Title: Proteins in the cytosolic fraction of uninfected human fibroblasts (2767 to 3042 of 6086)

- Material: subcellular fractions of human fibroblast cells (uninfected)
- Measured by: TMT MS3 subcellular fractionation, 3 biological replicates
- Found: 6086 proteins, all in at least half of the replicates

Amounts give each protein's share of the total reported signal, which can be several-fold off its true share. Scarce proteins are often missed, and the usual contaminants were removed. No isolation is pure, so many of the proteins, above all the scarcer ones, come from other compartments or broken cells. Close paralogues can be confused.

2767. TBC1D17 (TBC1 domain family member 17); 65 ppm, known location: cytoplasmic vesicle and autophagosome
2768. BRAF (Serine/threonine-protein kinase B-raf); 65 ppm, known location: nucleus and cytoplasm
2769. SQOR (Sulfide:quinone oxidoreductase, mitochondrial); 65 ppm, known location: mitochondrion
2770. RAPGEF2 (Rap guanine nucleotide exchange factor 2); 65 ppm, known location: cytoplasm and perinuclear region
2771. ANKRD50 (Ankyrin repeat domain-containing protein 50); 65 ppm, known location: endosome
2772. MT1E (Metallothionein-1E); 65 ppm
2773. ITPR2 (Inositol 1,4,5-trisphosphate-gated calcium channel ITPR2); 65 ppm, known location: endoplasmic reticulum and cytoplasmic vesicle
2774. R3HCC1L (Coiled-coil domain-containing protein R3HCC1L); 65 ppm
2775. CAMK2G (Calcium/calmodulin-dependent protein kinase type II subunit gamma); 65 ppm, known location: sarcoplasmic reticulum membrane
2776. Mgu (Uroporphyrinogen-III synthase); 65 ppm, known location: cytoplasm and cytosol
2777. RPIA (Ribose-5-phosphate isomerase); 65 ppm
2778. EIF4E2 (Eukaryotic translation initiation factor 4E type 2); 65 ppm, known location: cytoplasm and p-body
2779. RAB18 (Ras-related protein Rab-18); 65 ppm, known location: endoplasmic reticulum and Golgi
2780. HAUS4 (HAUS augmin-like complex subunit 4); 65 ppm, known location: cytoplasm and cytoskeleton
2781. SEPHS1 (Selenide, water dikinase 1); 65 ppm, known location: cell membrane and nucleus
2782. CASC3 (Protein CASC3); 65 ppm, known location: cytoplasm and perinuclear region
2783. RPS27 (Small ribosomal subunit protein eS27); 65 ppm, known location: cytoplasm and nucleus
2784. N4BP1 (NEDD4-binding protein 1); 65 ppm, known location: cytoplasm and cytosol
2785. NAB2 (NGFI-A-binding protein 2); 65 ppm, known location: nucleus
2786. CETN2 (Centrin-2); 65 ppm, known location: cytoplasm and cytoskeleton
2787. CAMK2B (Calcium/calmodulin-dependent protein kinase type II subunit beta); 65 ppm, known location: cytoplasm and cytoskeleton
2788. TANC1 (Protein TANC1); 65 ppm, known location: postsynaptic density
2789. ZNF598 (E3 ubiquitin-protein ligase ZNF598); 64 ppm, known location: cytoplasm and cytosol
2790. ESYT2 (Extended synaptotagmin-2); 64 ppm, known location: cell membrane and endoplasmic reticulum
2791. RAB5B (Ras-related protein Rab-5B); 64 ppm, known location: cell membrane and early endosome membrane
2792. MCFD2 (Multiple coagulation factor deficiency protein 2); 64 ppm, known location: endoplasmic reticulum and Golgi
2793. CCNB1 (G2/mitotic-specific cyclin-B1); 64 ppm, known location: cytoplasm and nucleus
2794. AGFG1 (Arf-GAP domain and FG repeat-containing protein 1); 64 ppm, known location: nucleus and cytoplasmic vesicle
2795. FAHD1 (Oxaloacetate tautomerase FAHD1, mitochondrial); 64 ppm, known location: mitochondrion and cytoplasm
2796. HTRA1 (Serine protease HTRA1); 64 ppm, known location: cell membrane and secreted
2797. RPS6KA6 (Ribosomal protein S6 kinase alpha-6); 64 ppm, known location: cytoplasm and cytosol
2798. PJA2 (E3 ubiquitin-protein ligase Praja-2); 64 ppm, known location: cytoplasm and cell membrane
2799. AKAP8 (A-kinase anchor protein 8); 64 ppm, known location: nucleus and nucleolus
2800. SDHA (Succinate dehydrogenase [ubiquinone] flavoprotein subunit, mitochondrial); 64 ppm, known location: mitochondrion
2801. HGH1 (Protein HGH1 homolog); 64 ppm
2802. FUS (RNA-binding protein FUS); 64 ppm, known location: nucleus
2803. SRPK1 (SRSF protein kinase 1); 64 ppm, known location: cytoplasm and nucleus
2804. SIRT2 (NAD-dependent protein deacetylase sirtuin-2); 64 ppm, known location: nucleus and cytoplasm
2805. ZMYM4 (Zinc finger MYM-type protein 4); 64 ppm
2806. CNOT3 (CCR4-NOT transcription complex subunit 3); 64 ppm, known location: cytoplasm and nucleus
2807. GNAS (Guanine nucleotide-binding protein G(s) subunit alpha isoforms XLas); 64 ppm, known location: cell membrane and apical cell membrane
2808. FDXR (NADPH:adrenodoxin oxidoreductase, mitochondrial); 64 ppm, known location: mitochondrion
2809. PTPN9 (Tyrosine-protein phosphatase non-receptor type 9); 64 ppm, known location: cytoplasm
2810. DCP1A (mRNA-decapping enzyme 1A); 64 ppm, known location: cytoplasm and p-body
2811. PURB (Transcriptional regulator protein Pur-beta); 64 ppm, known location: nucleus
2812. NAA16 (N-alpha-acetyltransferase 16, NatA auxiliary subunit); 64 ppm
2813. VWA8 (von Willebrand factor A domain-containing protein 8); 63 ppm, known location: mitochondrion and peroxisome
2814. KMT2A (Histone-lysine N-methyltransferase 2A); 63 ppm, known location: nucleus
2815. TBL1X (F-box-like/WD repeat-containing protein TBL1X); 63 ppm, known location: nucleus
2816. TRMT112 (Multifunctional methyltransferase subunit TRM112-like protein); 63 ppm, known location: nucleus and nucleoplasm
2817. TARDBP (TAR DNA-binding protein 43); 63 ppm, known location: nucleus and cytoplasm
2818. UGGT2 (UDP-glucose:glycoprotein glucosyltransferase 2); 63 ppm, known location: endoplasmic reticulum
2819. EPPK1 (Epiplakin); 63 ppm, known location: cytoplasm and cytoskeleton
2820. PPP2R5C (Serine/threonine-protein phosphatase 2A 56 kDa regulatory subunit gamma isoform); 63 ppm, known location: nucleus and chromosome
2821. EML3 (Echinoderm microtubule-associated protein-like 3); 63 ppm, known location: cytoplasm and cytoskeleton
2822. PLEKHF2 (Pleckstrin homology domain-containing family F member 2); 63 ppm, known location: early endosome membrane and endoplasmic reticulum
2823. CYGB (Cytoglobin); 63 ppm, known location: cytoplasm and nucleus
2824. APMAP (Adipocyte plasma membrane-associated protein); 63 ppm, known location: membrane
2825. SETDB1 (Histone-lysine N-methyltransferase SETDB1); 63 ppm, known location: nucleus and cytoplasm
2826. FMNL1 (Formin-like protein 1); 63 ppm, known location: cytoplasm and cell membrane
2827. SUCLA2 (Succinate--CoA ligase [ADP-forming] subunit beta, mitochondrial); 63 ppm, known location: mitochondrion
2828. ME2 (NAD-dependent malic enzyme, mitochondrial); 63 ppm, known location: mitochondrion
2829. RPLP1 (Large ribosomal subunit protein P1); 63 ppm
2830. TGFBI (Transforming growth factor-beta-induced protein ig-h3); 63 ppm, known location: secreted and extracellular space
2831. LNPEP (Leucyl-cystinyl aminopeptidase); 63 ppm, known location: cell membrane and secreted
2832. STXBP3 (Syntaxin-binding protein 3); 63 ppm, known location: cytoplasm and cytosol
2833. RABGGTB (Geranylgeranyl transferase type-2 subunit beta); 63 ppm
2834. TANGO6 (Transport and Golgi organization protein 6 homolog); 63 ppm, known location: membrane
2835. AP2S1 (AP-2 complex subunit sigma); 63 ppm, known location: cell membrane and membrane
2836. CNOT10 (CCR4-NOT transcription complex subunit 10); 63 ppm, known location: cytoplasm and nucleus
2837. PARN (Poly(A)-specific ribonuclease PARN); 62 ppm, known location: nucleus and cytoplasm
2838. LSM4 (U6 snRNA-associated Sm-like protein LSm4); 62 ppm, known location: nucleus
2839. CDH2 (Cadherin-2); 62 ppm, known location: cell membrane and sarcolemma
2840. PTS (6-pyruvoyl tetrahydrobiopterin synthase); 62 ppm, detected in 2 of 3
2841. GBP2 (Guanylate-binding protein 2); 62 ppm, known location: cytoplasmic vesicle membrane and Golgi
2842. DR1 (Protein Dr1); 62 ppm, known location: nucleus
2843. ERCC6 (DNA excision repair protein ERCC-6); 62 ppm, known location: nucleus and chromosome
2844. MIEN1 (Migration and invasion enhancer 1); 62 ppm, known location: cytoplasm and cytosol
2845. PUS1 (Pseudouridylate synthase 1 homolog); 62 ppm, known location: mitochondrion and nucleus
2846. RAD18 (E3 ubiquitin-protein ligase RAD18); 62 ppm, known location: nucleus and cytoplasm
2847. RPS6KA4 (Ribosomal protein S6 kinase alpha-4); 62 ppm, known location: nucleus
2848. COG8 (Conserved oligomeric Golgi complex subunit 8); 62 ppm, known location: Golgi
2849. ZC3HC1 (Zinc finger C3HC-type protein 1); 62 ppm, known location: nucleus
2850. MCCC2 (Methylcrotonoyl-CoA carboxylase beta chain, mitochondrial); 62 ppm, known location: mitochondrion
2851. ADIRF (Adipogenesis regulatory factor); 62 ppm, known location: nucleus
2852. PNPLA6 (Patatin-like phospholipase domain-containing protein 6); 62 ppm, known location: endoplasmic reticulum
2853. HMCES (Abasic site processing protein HMCES); 62 ppm, known location: chromosome
2854. PIH1D1 (PIH1 domain-containing protein 1); 62 ppm, known location: nucleus
2855. PDHB (Pyruvate dehydrogenase E1 component subunit beta, mitochondrial); 62 ppm, known location: mitochondrion
2856. FOXK1 (Forkhead box protein K1); 62 ppm, known location: nucleus and cytoplasm
2857. SPIRE1 (Protein spire homolog 1); 62 ppm, known location: cytoplasm and cytoskeleton
2858. CHMP3 (Charged multivesicular body protein 3); 62 ppm, known location: cytoplasm and cytosol
2859. DDR2 (Discoidin domain-containing receptor 2); 62 ppm, known location: cell membrane
2860. RMDN3 (Regulator of microtubule dynamics protein 3); 62 ppm, known location: mitochondrion and cytoplasm
2861. MAB21L2 (Protein mab-21-like 2); 62 ppm, known location: nucleus and cytoplasm
2862. ANKRD54 (Ankyrin repeat domain-containing protein 54); 62 ppm, known location: nucleus and cytoplasm
2863. SEMA3C (Semaphorin-3C); 62 ppm, known location: secreted
2864. NUDT3 (Diphosphoinositol polyphosphate phosphohydrolase 1); 62 ppm, known location: cytoplasm and nucleus
2865. TRAPPC4 (Trafficking protein particle complex subunit 4); 62 ppm, known location: postsynaptic cell membrane and Golgi
2866. PRPF31 (U4/U6 small nuclear ribonucleoprotein Prp31); 62 ppm, known location: nucleus and cajal body
2867. USP34 (Ubiquitin carboxyl-terminal hydrolase 34); 62 ppm
2868. XPO6 (Exportin-6); 61 ppm, known location: nucleus and cytoplasm
2869. DLG1 (Disks large homolog 1); 61 ppm, known location: cell membrane and basolateral cell membrane
2870. CYLD (Ubiquitin carboxyl-terminal hydrolase CYLD); 61 ppm, known location: cytoplasm and perinuclear region
2871. GREM1 (Gremlin-1); 61 ppm, known location: secreted
2872. THBS2 (Thrombospondin-2); 61 ppm
2873. CACNA2D1 (Voltage-dependent calcium channel subunit alpha-2/delta-1); 61 ppm, known location: membrane and cell membrane
2874. PPP1R8 (Nuclear inhibitor of protein phosphatase 1); 61 ppm, known location: nucleus and cytoplasm
2875. YTHDF2 (YTH domain-containing family protein 2); 61 ppm, known location: cytoplasm and cytosol
2876. ZC3H4 (Zinc finger CCCH domain-containing protein 4); 61 ppm, known location: chromosome
2877. TBC1D10B (TBC1 domain family member 10B); 61 ppm, known location: cytoplasm and cell membrane
2878. THOC2 (THO complex subunit 2); 61 ppm, known location: nucleus and cytoplasm
2879. NEK1 (Serine/threonine-protein kinase Nek1); 61 ppm, known location: nucleus and cytoplasm
2880. DLST (Dihydrolipoyllysine-residue succinyltransferase component of 2-oxoglutarate dehydrogenase complex, mitochondrial); 61 ppm, known location: mitochondrion and nucleus
2881. THOC1 (THO complex subunit 1); 61 ppm, known location: nucleus and nucleoplasm
2882. TPRKB (EKC/KEOPS complex subunit TPRKB); 61 ppm, known location: cytoplasm and cytosol
2883. MTMR12 (Myotubularin-related protein 12); 61 ppm, known location: cytoplasm and sarcoplasmic reticulum
2884. TRAPPC6B (Trafficking protein particle complex subunit 6B); 61 ppm, known location: Golgi and endoplasmic reticulum
2885. EYA3 (Protein phosphatase EYA3); 61 ppm, known location: cytoplasm and nucleus
2886. MTHFD2 (Bifunctional methylenetetrahydrofolate dehydrogenase/cyclohydrolase, mitochondrial); 61 ppm, known location: mitochondrion
2887. TUBG2 (Tubulin gamma-2 chain); 61 ppm, known location: cytoplasm and cytoskeleton
2888. NIT1 (Deaminated glutathione amidase); 61 ppm, known location: mitochondrion and cytoplasm
2889. PAM (Peptidyl-glycine alpha-amidating monooxygenase); 61 ppm, known location: cytoplasmic vesicle and secretory vesicle membrane
2890. KIF20B (Kinesin-like protein KIF20B); 61 ppm, known location: nucleus and cytoplasm
2891. ERI1 (3'-5' exoribonuclease 1); 61 ppm, known location: cytoplasm and nucleus
2892. PLCB4 (1-phosphatidylinositol 4,5-bisphosphate phosphodiesterase beta-4); 61 ppm, known location: cell membrane
2893. IFT74 (Intraflagellar transport protein 74 homolog); 61 ppm, known location: cell projection and cilium
2894. SZRD1 (SUZ RNA-binding domain-containing); 61 ppm
2895. PTBP3 (Polypyrimidine tract-binding protein 3); 61 ppm
2896. ERCC2 (General transcription and DNA repair factor IIH helicase subunit XPD); 61 ppm, known location: nucleus and cytoplasm
2897. CLIC6 (Chloride intracellular channel protein 6); 61 ppm, known location: cytoplasm and cell membrane
2898. NBR1 (Next to BRCA1 gene 1 protein); 61 ppm, known location: cytoplasm and cytoplasmic vesicle
2899. RAD1 (Cell cycle checkpoint protein RAD1); 61 ppm, known location: nucleus
2900. ARAF (Serine/threonine-protein kinase A-Raf); 61 ppm
2901. SYNPO (Synaptopodin); 61 ppm, known location: cytoplasm and cytoskeleton
2902. RAP1A (Ras-related protein Rap-1A); 61 ppm, known location: cell membrane and cytoplasm
2903. KIAA1143 (Uncharacterized protein KIAA1143); 60 ppm
2904. ASH2L (Set1/Ash2 histone methyltransferase complex subunit ASH2); 60 ppm, known location: nucleus
2905. UBP1 (Upstream-binding protein 1); 60 ppm, known location: nucleus
2906. GGNBP2 (Gametogenetin-binding protein 2); 60 ppm, known location: cytoplasmic vesicle
2907. CRIM1 (Cysteine-rich motor neuron 1 protein); 60 ppm, known location: secreted and cell membrane
2908. RPL27A (Large ribosomal subunit protein uL15); 60 ppm, known location: cytoplasm
2909. ACOT2 (Acyl-coenzyme A thioesterase 2, mitochondrial); 60 ppm, known location: mitochondrion
2910. SECISBP2L (Selenocysteine insertion sequence-binding protein 2-like); 60 ppm
2911. RPS4Y1 (Small ribosomal subunit protein eS4, Y isoform 1); 60 ppm
2912. UBR3 (E3 ubiquitin-protein ligase UBR3); 60 ppm, known location: membrane
2913. MET (Hepatocyte growth factor receptor); 60 ppm, known location: membrane and secreted
2914. CSNK1E (Casein kinase I isoform epsilon); 60 ppm, known location: cytoplasm and nucleus
2915. STAU2 (Double-stranded RNA-binding protein Staufen homolog 2); 60 ppm, known location: cytoplasm and nucleus
2916. CHEK2 (Serine/threonine-protein kinase Chk2); 60 ppm, known location: nucleus and pml body
2917. SPTBN2 (Spectrin beta chain, non-erythrocytic 2); 60 ppm, known location: cytoplasm and cytoskeleton
2918. METTL14 (N(6)-adenosine-methyltransferase non-catalytic subunit METTL14); 60 ppm, known location: nucleus
2919. NAP1L5 (Nucleosome assembly protein 1-like 5); 60 ppm, known location: nucleus
2920. CHEK1 (Serine/threonine-protein kinase Chk1); 60 ppm, known location: nucleus and chromosome
2921. MX1 (Interferon-induced GTP-binding protein Mx1); 60 ppm, known location: cytoplasm and endoplasmic reticulum
2922. DCAF7 (DDB1- and CUL4-associated factor 7); 60 ppm, known location: cytoplasm and nucleus
2923. VPS26B (Vacuolar protein sorting-associated protein 26B); 60 ppm, known location: cytoplasm and membrane
2924. INTS9 (Integrator complex subunit 9); 59 ppm, known location: nucleus and cytoplasm
2925. FAM120B (Constitutive coactivator of peroxisome proliferator-activated receptor gamma); 59 ppm, known location: nucleus
2926. CREBBP (CREB-binding protein); 59 ppm, known location: cytoplasm and nucleus
2927. CIAO2B (Cytosolic iron-sulfur assembly component 2B); 59 ppm, known location: nucleus and cytoplasm
2928. LUC7L3 (Luc7-like protein 3); 59 ppm, known location: nucleus
2929. PIP4K2C (Phosphatidylinositol 5-phosphate 4-kinase type-2 gamma); 59 ppm, known location: endoplasmic reticulum and cytoplasm
2930. PMPCA (Mitochondrial-processing peptidase subunit alpha); 59 ppm, known location: mitochondrion
2931. BAZ1A (Bromodomain adjacent to zinc finger domain protein 1A); 59 ppm, known location: nucleus
2932. PDHA1 (Pyruvate dehydrogenase E1 component subunit alpha, somatic form, mitochondrial); 59 ppm, known location: mitochondrion
2933. ZFAND6 (AN1-type zinc finger protein 6); 59 ppm, known location: cytoplasm
2934. OSBPL2 (Oxysterol-binding protein-related protein 2); 59 ppm, known location: cytoplasm and cytosol
2935. COL3A1 (Collagen alpha-1(III) chain); 59 ppm, known location: secreted and extracellular space
2936. ZC3H11A (Zinc finger CCCH domain-containing protein 11A); 59 ppm, known location: nucleus
2937. AQR (RNA helicase aquarius); 59 ppm, known location: nucleus and nucleoplasm
2938. ECM1 (Extracellular matrix protein 1); 59 ppm, known location: secreted and extracellular space
2939. TCF12 (Transcription factor 12); 59 ppm, known location: nucleus
2940. NUMBL (Numb-like protein); 59 ppm, known location: cytoplasm
2941. DDX41 (Probable ATP-dependent RNA helicase DDX41); 59 ppm, known location: nucleus and cytoplasm
2942. PLEKHM2 (Pleckstrin homology domain-containing family M member 2); 59 ppm, known location: cytoplasm and lysosome
2943. KDM1A (Lysine-specific histone demethylase 1A); 59 ppm, known location: nucleus and chromosome
2944. UQCRC1 (Cytochrome b-c1 complex subunit 1, mitochondrial); 59 ppm, known location: mitochondrion
2945. SEPTIN10 (Septin-10); 59 ppm, known location: cytoplasm and cytoskeleton
2946. TRIM38 (E3 ubiquitin-protein ligase TRIM38); 58 ppm, known location: cytoplasm
2947. BCAS3 (BCAS3 microtubule associated cell migration factor); 58 ppm, known location: nucleus and cytoplasm
2948. PGGT1B (Geranylgeranyl transferase type-1 subunit beta); 58 ppm
2949. GINS1 (DNA replication complex GINS protein PSF1); 58 ppm, known location: nucleus and chromosome
2950. CD248 (Endosialin); 58 ppm, known location: membrane
2951. PMPCB (Mitochondrial-processing peptidase subunit beta); 58 ppm, known location: mitochondrion
2952. METTL2A (tRNA N(3)-cytidine methyltransferase METTL2A); 58 ppm, known location: cytoplasm
2953. TASOR (Protein TASOR); 58 ppm, known location: nucleus and chromosome
2954. MRPL39 (Large ribosomal subunit protein mL39); 58 ppm, known location: mitochondrion
2955. SLFN5 (Schlafen family member 5); 58 ppm
2956. DDI2 (Protein DDI1 homolog 2); 58 ppm, known location: cytoplasm and cytosol
2957. GSTT1 (Glutathione S-transferase theta-1); 58 ppm, known location: cytoplasm
2958. PLRG1 (Pleiotropic regulator 1); 58 ppm, known location: nucleus
2959. SDCBP (Syntenin-1); 58 ppm, known location: cell junction and focal adhesion
2960. SNX27 (Sorting nexin-27); 58 ppm, known location: early endosome membrane and cytoplasm
2961. RBM26 (RNA-binding protein 26); 58 ppm
2962. PIBF1 (Progesterone-induced-blocking factor 1); 58 ppm, known location: cytoplasm and cytoskeleton
2963. CPSF6 (Cleavage and polyadenylation specificity factor subunit 6); 58 ppm, known location: nucleus and nucleoplasm
2964. ATP2C1 (Calcium-transporting ATPase type 2C member 1); 58 ppm, known location: Golgi
2965. ACOT9 (Acyl-coenzyme A thioesterase 9, mitochondrial); 58 ppm, known location: mitochondrion
2966. MGMT (Methylated-DNA--protein-cysteine methyltransferase); 58 ppm, known location: nucleus
2967. MEA1 (Male-enhanced antigen 1); 58 ppm
2968. ITGA5 (Integrin alpha-5); 58 ppm, known location: cell membrane and cell junction
2969. ARAP3 (Arf-GAP with Rho-GAP domain, ANK repeat and PH domain-containing protein 3); 58 ppm, known location: cytoplasm and cytoskeleton
2970. PRTFDC1 (Phosphoribosyltransferase domain-containing protein 1); 58 ppm
2971. NKRF (NF-kappa-B-repressing factor); 58 ppm, known location: nucleus and nucleolus
2972. VPS39 (Vam6/Vps39-like protein); 57 ppm, known location: cytoplasm and lysosome
2973. CHAF1A (Chromatin assembly factor 1 subunit A); 57 ppm, known location: nucleus
2974. NF2 (Merlin); 57 ppm, known location: cell projection and filopodium membrane
2975. NISCH (Nischarin); 57 ppm, known location: cell membrane and cytoplasm
2976. VPS45 (Vacuolar protein sorting-associated protein 45); 57 ppm, known location: Golgi and endosome membrane
2977. GNB4 (Guanine nucleotide-binding protein subunit beta-4); 57 ppm
2978. PDGFRB (Platelet-derived growth factor receptor beta); 57 ppm, known location: cell membrane and cytoplasmic vesicle
2979. PHIP (PH-interacting protein); 57 ppm, known location: nucleus
2980. STK17B (Serine/threonine-protein kinase 17B); 57 ppm, known location: nucleus and cell membrane
2981. PRKCE (Protein kinase C epsilon type); 57 ppm, known location: cytoplasm and cytoskeleton
2982. HIP1 (Huntingtin-interacting protein 1); 57 ppm, known location: cytoplasm and nucleus
2983. MYD88 (Myeloid differentiation primary response protein MyD88); 57 ppm, known location: cytoplasm and nucleus
2984. UBAP2 (Ubiquitin-associated protein 2); 57 ppm, known location: nucleus and chromosome
2985. EXOC6B (Exocyst complex component 6B); 57 ppm
2986. GIGYF1 (GRB10-interacting GYF protein 1); 57 ppm
2987. CPNE2 (Copine-2); 57 ppm, known location: cytoplasm and nucleus
2988. PPP1R11 (E3 ubiquitin-protein ligase PPP1R11); 57 ppm
2989. CPAP (Centrosomal P4.1-associated protein); 57 ppm, known location: cytoplasm and cytoskeleton
2990. DCXR (L-xylulose reductase); 57 ppm, known location: membrane
2991. TRMT10C (tRNA methyltransferase 10 homolog C); 57 ppm, known location: mitochondrion
2992. EPM2AIP1 (EPM2A-interacting protein 1); 57 ppm, known location: endoplasmic reticulum
2993. RBM10 (RNA-binding protein 10); 57 ppm, known location: nucleus
2994. SNRPB (Small nuclear ribonucleoprotein-associated proteins B and B'); 57 ppm, known location: cytoplasm and cytosol
2995. COMMD10 (COMM domain-containing protein 10); 57 ppm, known location: cytoplasm and nucleus
2996. TEX2 (Testis-expressed protein 2); 57 ppm, known location: endoplasmic reticulum and nucleus
2997. HIRIP3 (HIRA-interacting protein 3); 57 ppm, known location: nucleus
2998. ATM (Serine-protein kinase ATM); 57 ppm, known location: nucleus and cytoplasmic vesicle
2999. BRK1 (Protein BRICK1); 57 ppm, known location: cytoplasm and cytoskeleton
3000. CA8 (Carbonic anhydrase-related protein); 57 ppm
3001. PTCD3 (Small ribosomal subunit protein mS39); 57 ppm, known location: mitochondrion
3002. NFKBIE (NF-kappa-B inhibitor epsilon); 56 ppm, known location: cytoplasm
3003. TGFBRAP1 (Transforming growth factor-beta receptor-associated protein 1); 56 ppm, known location: cytoplasm and early endosome
3004. UBE2E3 (Ubiquitin-conjugating enzyme E2 E3); 56 ppm, known location: nucleus and cytoplasm
3005. RRP15 (RRP15-like protein); 56 ppm
3006. DPP8 (Dipeptidyl peptidase 8); 56 ppm, known location: cytoplasm
3007. ESF1 (ESF1 homolog); 56 ppm, known location: nucleus and nucleolus
3008. CDC20 (Cell division cycle protein 20 homolog); 56 ppm, known location: cytoplasm and cytoskeleton
3009. PPIP5K1 (Inositol hexakisphosphate and diphosphoinositol-pentakisphosphate kinase 1); 56 ppm, known location: cytoplasm and cytosol
3010. SERPINE2 (Glia-derived nexin); 56 ppm, known location: secreted and extracellular space
3011. FAM111B (Serine protease FAM111B); 56 ppm
3012. EGLN1 (Egl nine homolog 1); 56 ppm, known location: cytoplasm and nucleus
3013. P3H2 (Prolyl 3-hydroxylase 2); 56 ppm, known location: endoplasmic reticulum and sarcoplasmic reticulum
3014. C2CD5 (C2 domain-containing protein 5); 56 ppm, known location: cytoplasmic vesicle membrane and cytoplasm
3015. APC (Adenomatous polyposis coli protein); 56 ppm, known location: cell junction and adherens junction
3016. NGLY1 (Peptide-N(4)-(N-acetyl-beta-glucosaminyl)asparagine amidase); 56 ppm, known location: cytoplasm
3017. CABIN1 (Calcineurin-binding protein cabin-1); 56 ppm, known location: nucleus
3018. ERI3 (ERI1 exoribonuclease 3); 56 ppm
3019. AKT3 (RAC-gamma serine/threonine-protein kinase); 56 ppm, known location: nucleus and cytoplasm
3020. ABCC1 (Multidrug resistance-associated protein 1); 56 ppm, known location: cell membrane and basolateral cell membrane
3021. RAB12 (Ras-related protein Rab-12); 56 ppm, known location: recycling endosome membrane and lysosome
3022. LSM12 (Protein LSM12); 56 ppm, known location: cytoplasm
3023. MAN2B1 (Lysosomal alpha-mannosidase); 56 ppm, known location: lysosome
3024. M6PR (Cation-dependent mannose-6-phosphate receptor); 56 ppm, known location: lysosome
3025. DEF6 (Differentially expressed in FDCP 6 homolog); 56 ppm, detected in 2 of 3, known location: cytoplasm and cell membrane
3026. CD63 (CD63 antigen); 56 ppm, known location: cell membrane and lysosome
3027. TNFAIP2 (Tumor necrosis factor alpha-induced protein 2); 56 ppm
3028. SMURF2 (E3 ubiquitin-protein ligase SMURF2); 56 ppm, known location: nucleus and cytoplasm
3029. ITGA4 (Integrin alpha-4); 56 ppm, known location: membrane
3030. BOD1 (Biorientation of chromosomes in cell division protein 1); 56 ppm, known location: cytoplasm and cytoskeleton
3031. EIF1AD (Probable RNA-binding protein EIF1AD); 56 ppm, known location: nucleus
3032. TSC22D2 (TSC22 domain family protein 2); 56 ppm
3033. SPTLC1 (Serine palmitoyltransferase 1); 55 ppm, known location: endoplasmic reticulum
3034. AASS (Alpha-aminoadipic semialdehyde synthase, mitochondrial); 55 ppm, known location: mitochondrion
3035. FNDC3B (Fibronectin type III domain-containing protein 3B); 55 ppm, known location: membrane
3036. HOOK2 (Protein Hook homolog 2); 55 ppm, known location: cytoplasm and cytoskeleton
3037. CLEC3B (Tetranectin); 55 ppm, known location: secreted
3038. ERH (Enhancer of rudimentary homolog); 55 ppm, known location: nucleus
3039. CDC73 (Parafibromin); 55 ppm, known location: nucleus
3040. ARPP19 (cAMP-regulated phosphoprotein 19); 55 ppm, known location: cytoplasm
3041. PIP4K2B (Phosphatidylinositol 5-phosphate 4-kinase type-2 beta); 55 ppm, known location: endoplasmic reticulum and cell membrane
3042. FBXO38 (F-box only protein 38); 55 ppm, known location: cytoplasm and cytosol